Title: Sus scrofa XP_013849669.2 (neuroblast differentiation-associated protein AHNAK)

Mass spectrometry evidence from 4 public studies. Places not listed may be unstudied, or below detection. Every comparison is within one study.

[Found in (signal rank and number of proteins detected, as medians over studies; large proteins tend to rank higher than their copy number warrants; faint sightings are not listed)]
  mandibular alveolar bone [no. 12 of 400 (1 study)]
  muscle satellite cells [no. 33 of 2700 (1 study)]
  maxillary alveolar bone [no. 18 of 430 (1 study)]
  skeletal muscle (thigh) [no. 67 of 1700 (1 study)]
  skeletal muscle (upper arm) [no. 67 of 1600 (1 study)]
  skeletal muscle [no. 84 of 1800 (2 studies, 75 to 92)]
  heart [no. 84 of 1300 (2 studies, 54 to 110)]
  triceps brachii muscle [no. 100 of 950 (1 study)]
  biceps femoris muscle [no. 140 of 910 (1 study)]

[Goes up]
  DMD exon 52 deletion vs wild type, younger than 1 week [skeletal muscle of domestic pigs]: 1.9x (n=4)
  DMD exon 52 deletion vs wild type, 4 months old [skeletal muscle of domestic pigs]: 2.7x (n=4)
  DMD exon 52 deletion vs wild type, older than 6 months [skeletal muscle of domestic pigs]: 5.4x (n=2)